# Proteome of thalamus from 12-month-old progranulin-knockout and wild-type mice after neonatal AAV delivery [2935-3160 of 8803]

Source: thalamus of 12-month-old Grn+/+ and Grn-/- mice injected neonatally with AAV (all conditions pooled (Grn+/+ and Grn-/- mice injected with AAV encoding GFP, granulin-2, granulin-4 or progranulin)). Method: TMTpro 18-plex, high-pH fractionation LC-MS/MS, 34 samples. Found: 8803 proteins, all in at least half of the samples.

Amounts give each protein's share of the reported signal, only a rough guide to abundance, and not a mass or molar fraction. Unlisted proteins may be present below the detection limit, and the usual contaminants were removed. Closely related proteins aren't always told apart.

| Symbol | Description | Amount (ppm) |
| --- | --- | --- |
| Ccdc90b | Coiled-coil domain-containing protein 90B, mitochondrial | 79 |
| Ociad2 | OCIA domain-containing protein 2 | 79 |
| Mob4 | MOB-like protein phocein | 79 |
| Arpin | Arpin | 79 |
| Atp6ap2 | Renin receptor | 79 |
| Inpp4b | Type II inositol 3,4-bisphosphate 4-phosphatase | 79 |
| Lgals1 | Galectin-1 | 79 |
| Atg9a | Autophagy-related protein 9 | 79 |
| Acp2 | Lysosomal acid phosphatase | 79 |
| Nudt11 | Diphosphoinositol polyphosphate phosphohydrolase 3-beta | 79 |
| Tgfbrap1 | Transforming growth factor-beta receptor-associated protein 1 | 79 |
| Hnrnph3 | Heterogeneous nuclear ribonucleoprotein H3 | 79 |
| Hsd11b1 | 11-beta-hydroxysteroid dehydrogenase 1 | 79 |
| Syt11 | Synaptotagmin-11 | 79 |
| Clstn3 | Calsyntenin-3 | 79 |
| Hsdl1 | Inactive hydroxysteroid dehydrogenase-like protein 1 | 78 |
| Actbl2 | Beta-actin-like protein 2 | 78 |
| Gipc1 | PDZ domain-containing protein GIPC1 | 78 |
| Stx4 | Syntaxin-4 | 78 |
| Znf512 | Zinc finger protein 512 | 78 |
| Trip11 | Thyroid hormone receptor interactor 11 | 78 |
| Itga6 | Integrin alpha-6 | 78 |
| Usp46 | Ubiquitin carboxyl-terminal hydrolase 46 | 78 |
| Nrp1 | Neuropilin-1 | 78 |
| Frmd4a | FERM domain-containing protein 4A | 78 |
| Cbln1 | C1q domain-containing protein | 78 |
| Araf | Serine/threonine-protein kinase A-Raf | 78 |
| Ddx3x | Ddx3x protein | 78 |
| Mras | Ras-related protein M-Ras | 78 |
| Chmp2b | Charged multivesicular body protein 2b | 78 |
| Faf1 | FAS-associated factor 1 | 78 |
| Zfyve9 | Zinc finger FYVE domain-containing protein | 78 |
| Mlycd | Malonyl-CoA decarboxylase, mitochondrial | 78 |
| Mblac2 | Acyl-coenzyme A thioesterase MBLAC2 | 78 |
| Tbce | Tubulin-specific chaperone E | 78 |
| Pex14 | Peroxisomal membrane protein PEX14 | 77 |
| Igf2r | Insulin-like growth factor 2 receptor | 77 |
| Atrn | Attractin | 77 |
| Aamdc | Mth938 domain-containing protein | 77 |
| Baz1b | Tyrosine-protein kinase BAZ1B | 77 |
| Prrc2b | Protein PRRC2B | 77 |
| Tnpo1 | Transportin-1 | 77 |
| Zwint | Outer kinetochore KNL1 complex subunit ZWINT | 77 |
| Celf4 | CUGBP Elav-like family member 4 | 77 |
| Maged1 | MAGE domain-containing protein | 77 |
| Stk32c | Serine/threonine-protein kinase 32C | 77 |
| Ptpn4 | Tyrosine-protein phosphatase non-receptor type 4 | 77 |
| Ddah2 | Putative hydrolase DDAH2 | 77 |
| Dhrs7 | Dehydrogenase/reductase SDR family member 7 | 77 |
| Dhx36 | ATP-dependent DNA/RNA helicase DHX36 | 77 |
| Rpl29 | Large ribosomal subunit protein eL29 | 77 |
| Slc4a1 | Anion exchange protein | 77 |
| Cisd3 | Cisd3 protein | 77 |
| Rsu1 | Ras suppressor protein 1 | 77 |
| Supv3l1 | ATP-dependent RNA helicase SUPV3L1, mitochondrial | 77 |
| Pabpn1 | Polyadenylate-binding protein 2 | 77 |
| Slc38a1 | Sodium-coupled neutral amino acid symporter 1 | 77 |
| Dnajc16 | DnaJ homolog subfamily C member 16 | 77 |
| Mgst3 | Glutathione S-transferase 3, mitochondrial | 76 |
| Jakmip3 | Janus kinase and microtubule-interacting protein 3 | 76 |
| Nacad | NAC-alpha domain-containing protein 1 | 76 |
| Pcnp | PEST proteolytic signal-containing nuclear protein | 76 |
| Tsr2 | Pre-rRNA-processing protein TSR2 homolog | 76 |
| Nqo1 | NAD(P)H dehydrogenase [quinone] 1 | 76 |
| Nck1 | SH2/SH3 adapter protein Nck1 | 76 |
| Usp10 | Ubiquitin carboxyl-terminal hydrolase 10 | 76 |
| Mrps5 | Small ribosomal subunit protein uS5m | 76 |
| Chmp3 | Charged multivesicular body protein 3 | 76 |
| Cirbp | Cold-inducible RNA-binding protein | 76 |
| Snrpa1 | U2 small nuclear ribonucleoprotein A' | 76 |
| Mrs2 | Magnesium transporter MRS2 homolog, mitochondrial | 76 |
| Arfgap3 | ADP-ribosylation factor GTPase-activating protein 3 | 76 |
| Brox | BRO1 domain-containing protein BROX | 76 |
| Ube2z | Ubiquitin-conjugating enzyme E2 Z | 76 |
| Syngr1 | Synaptogyrin-1 | 76 |
| Tax1bp1 | Tax1-binding protein 1 homolog | 76 |
| Emc2 | ER membrane protein complex subunit 2 | 76 |
| Arl6 | ADP-ribosylation factor-like protein 6 | 76 |
| Rgs3 | Regulator of G-protein signaling 3 | 76 |
| Srr | Serine racemase | 76 |
| Lyst | Lysosomal-trafficking regulator | 76 |
| Gclm | Aldo_ket_red domain-containing protein | 76 |
| Micos10 | MICOS complex subunit Mic10 | 76 |
| Snrpd3 | Small nuclear ribonucleoprotein Sm D3 | 76 |
| Fam171a2 | Protein FAM171A2 | 76 |
| Sv2c | Synaptic vesicle glycoprotein 2C | 75 |
| Pef1 | Peflin | 75 |
| Tcp11l1 | T-complex protein 11-like protein 1 | 75 |
| Znfx1 | NFX1-type zinc finger-containing protein 1 | 75 |
| Papss1 | Bifunctional 3'-phosphoadenosine 5'-phosphosulfate synthase 1 | 75 |
| Ankrd29 | Ankyrin repeat domain 29 | 75 |
| Gfra1 | GDNF family receptor alpha | 75 |
| Dgkg | Diacylglycerol kinase | 75 |
| Ripor1 | Rho family-interacting cell polarization regulator 1 | 75 |
| Rab31 | RAB31, member RAS oncogene family | 75 |
| Tiprl | TIP41-like protein | 75 |
| Gc | Vitamin D-binding protein | 75 |
| Cbl | E3 ubiquitin-protein ligase CBL | 75 |
| Anxa11 | Annexin A11 | 75 |
| Atg16l1 | Autophagy-related protein 16-1 | 75 |
| Tmem43 | Transmembrane protein 43 | 75 |
| Map2k2 | Dual-specificity mitogen-activated protein kinase kinase 2 | 75 |
| Hid1 | Protein HID1 | 75 |
| Tm9sf3 | Transmembrane 9 superfamily member 3 | 75 |
| Ppp1ca | Serine/threonine-protein phosphatase PP1-alpha catalytic subunit | 75 |
| Ublcp1 | Ubiquitin-like domain-containing CTD phosphatase 1 | 75 |
| Xrn2 | 5'-3' exoribonuclease 2 | 75 |
| Hccs | Cytochrome c heme lyase | 75 |
| Pam16 | Mitochondrial import inner membrane translocase subunit TIM16 | 75 |
| Q3TMV8 | DCN1-like protein | 75 |
| Tomm22 | Mitochondrial import receptor subunit TOM22 homolog | 75 |
| Eif2b5 | Translation initiation factor eIF2B subunit epsilon | 75 |
| Cyria | CYFIP-related Rac1 interactor A | 74 |
| Mrtfb | Mkl2 protein | 74 |
| Ttc3 | E3 ubiquitin-protein ligase TTC3 | 74 |
| Mtmr6 | Phosphatidylinositol-3,5-bisphosphate 3-phosphatase MTMR6 | 74 |
| Numb | Protein numb homolog | 74 |
| Elp4 | Elongator complex protein 4 | 74 |
| Slc16a1 | MFS domain-containing protein | 74 |
| Gprasp1 | G-protein coupled receptor-associated sorting protein 1 | 74 |
| Mlf2 | Myeloid leukemia factor 2 | 74 |
| Mri1 | Methylthioribose-1-phosphate isomerase | 74 |
| Carhsp1 | Calcium-regulated heat stable protein 1 | 74 |
| Ap3b1 | AP-3 complex subunit beta-1 | 74 |
| Gabrd | Gamma-aminobutyric acid receptor, subunit delta | 74 |
| Armc10 | Armadillo repeat-containing protein 10 | 74 |
| Tuba8 | Tubulin alpha-8 chain | 74 |
| Selenoo | Protein adenylyltransferase SelO, mitochondrial | 74 |
| Dennd4b | DENN domain-containing protein 4B | 74 |
| Igsf9b | Protein turtle homolog B | 74 |
| Rab27b | Ras-related protein Rab-27B | 74 |
| Hbs1l | HBS1-like protein | 74 |
| Gcdh | Glutaryl-CoA dehydrogenase, mitochondrial | 74 |
| Tspyl4 | Uncharacterized protein | 74 |
| Mrpl39 | Large ribosomal subunit protein mL39 | 73 |
| Nrip2 | Nuclear receptor-interacting protein 2 | 73 |
| Hdhd3 | Haloacid dehalogenase-like hydrolase domain-containing protein 3 | 73 |
| Ociad1 | OCIA domain-containing protein 1 | 73 |
| Dcaf7 | DDB1- and CUL4-associated factor 7 | 73 |
| Mtrex | Exosome RNA helicase MTR4 | 73 |
| Trappc14 | Trafficking protein particle complex subunit 14 | 73 |
| Ttc39c | Tetratricopeptide repeat protein 39C | 73 |
| Gcat | 2-amino-3-ketobutyrate coenzyme A ligase, mitochondrial | 73 |
| Hexa | Beta-hexosaminidase | 73 |
| Nmt2 | Glycylpeptide N-tetradecanoyltransferase 2 | 73 |
| Msrb2 | Methionine-R-sulfoxide reductase B2, mitochondrial | 73 |
| Nsun2 | SAM_MT_RSMB_NOP domain-containing protein | 73 |
| Slc12a9 | Solute carrier family 12 member 9 | 73 |
| Nell2 | Protein kinase C-binding protein NELL2 | 73 |
| Stx8 | Syntaxin-8 | 73 |
| Zyx | Uncharacterized protein | 73 |
| Txn2 | Thioredoxin, mitochondrial | 73 |
| Rab33a | Ras-related protein Rab-33A | 73 |
| Fam91a1 | Protein FAM91A1 | 73 |
| Clip3 | CAP-Gly domain-containing linker protein 3 | 73 |
| Osbpl10 | Oxysterol-binding protein-related protein 10 | 73 |
| Gsdme | Gasdermin-E | 73 |
| Golga5 | Golgin subfamily A member 5 | 73 |
| Usp31 | Ubiquitin-specific peptidase 31 | 73 |
| Chkb | Choline/ethanolamine kinase | 73 |
| Dyrk1a | Dual-specificity tyrosine-phosphorylation-regulated kinase 1A | 73 |
| 5031439G07Rik | RIKEN cDNA 5031439G07 gene | 73 |
| Gemin5 | Gem-associated protein 5 | 73 |
| Rab9b | Ras-related protein Rab-9B | 73 |
| Lrsam1 | E3 ubiquitin-protein ligase LRSAM1 | 73 |
| Ufc1 | Ubiquitin-fold modifier-conjugating enzyme 1 | 72 |
| Trappc13 | Trafficking protein particle complex subunit 13 | 72 |
| Cstb | Cystatin-B | 72 |
| Epb41 | Protein 4.1 | 72 |
| Pdha2 | Pyruvate dehydrogenase E1 component subunit alpha, testis-specific form, mitochondrial | 72 |
| Mipep | Mitochondrial intermediate peptidase | 72 |
| Yme1l1 | ATP-dependent zinc metalloprotease YME1L1 | 72 |
| Tpmt | Thiopurine S-methyltransferase | 72 |
| Synpo | Uncharacterized protein | 72 |
| Ccdc91 | Coiled-coil domain-containing protein 91 | 72 |
| Nr3c1 | Glucocorticoid receptor | 72 |
| Get4 | Golgi to ER traffic protein 4 homolog | 72 |
| U2af1 | Splicing factor U2AF 35 kDa subunit | 72 |
| Slc9a7 | Sodium/hydrogen exchanger 7 | 72 |
| Lamp1 | Lysosome-associated membrane glycoprotein 1 | 72 |
| Sh3glb1 | Endophilin-B1 | 72 |
| Snx32 | Sorting nexin-32 | 72 |
| Spryd4 | SPRY domain-containing protein 4 | 72 |
| Kifap3 | Kinesin-associated protein 3 | 72 |
| Ntng1 | Netrin-G1 | 72 |
| Gys1 | Glycogen [starch] synthase, muscle | 72 |
| Rabggtb | Geranylgeranyl transferase type-2 subunit beta | 72 |
| Tenm2 | Teneurin-2 | 72 |
| Dhodh | Dihydroorotate dehydrogenase (quinone), mitochondrial | 72 |
| Svop | Synaptic vesicle 2-related protein | 72 |
| Olfm3 | Noelin-3 | 72 |
| Susd2 | Sushi domain-containing protein 2 | 72 |
| Ahsg | Uncharacterized protein | 72 |
| Adgrb3 | Adhesion G protein-coupled receptor B3 | 72 |
| Clic6 | Chloride intracellular channel protein 6 | 71 |
| Tspan7 | Tetraspanin-7 | 71 |
| Nf2 | Merlin | 71 |
| Arhgdib | Rho GDP-dissociation inhibitor 2 | 71 |
| Sarnp | 1110005A23Rik protein | 71 |
| Rpl36a-ps1 | Ribosomal protein L36A, pseudogene 1 | 71 |
| Gprin3 | G protein-regulated inducer of neurite outgrowth 3 | 71 |
| Tango2 | Transport and Golgi organization 2 homolog | 71 |
| Atp6ap1 | Uncharacterized protein | 71 |
| Cyth2 | Cytohesin-2 | 71 |
| Ppp1r3f | Protein phosphatase 1 regulatory subunit 3F | 71 |
| Crbn | Protein cereblon | 71 |
| Nup133 | Nucleoporin_C domain-containing protein | 71 |
| Tnfrsf21 | Tumor necrosis factor receptor superfamily member 21 | 71 |
| Adgrl2 | Adhesion G protein-coupled receptor L2 | 71 |
| Phf5a | PHD finger-like domain-containing protein 5A | 71 |
| Txndc12 | Thioredoxin domain-containing protein 12 | 71 |
| Purg | Purine-rich element-binding protein gamma | 71 |
| Rps24 | 40S ribosomal protein S24 | 71 |
| Umps | Uridine 5'-monophosphate synthase | 71 |
| Cdc16 | Cell division cycle protein 16 homolog | 71 |
| Armc8 | Armadillo repeat-containing protein 8 | 71 |
| Abcc8 | ATP-binding cassette, sub-family C (CFTR/MRP), member 8 | 71 |
| Hspa13 | Heat shock 70 kDa protein 13 | 71 |
| Csl | Citrate synthase | 71 |
| Apoo | MICOS complex subunit Mic26 | 71 |
| Gng13 | Guanine nucleotide-binding protein G(I)/G(S)/G(O) subunit gamma-13 | 71 |
| Ptbp1 | Polypyrimidine tract-binding protein 1 | 71 |
| Cbs | Cystathionine beta-synthase | 71 |
| Srrm1 | Serine/arginine repetitive matrix protein 1 | 70 |
| Ankib1 | RBR-type E3 ubiquitin transferase | 70 |
| Ppp2r5b | Serine/threonine-protein phosphatase 2A 56 kDa regulatory subunit beta isoform | 70 |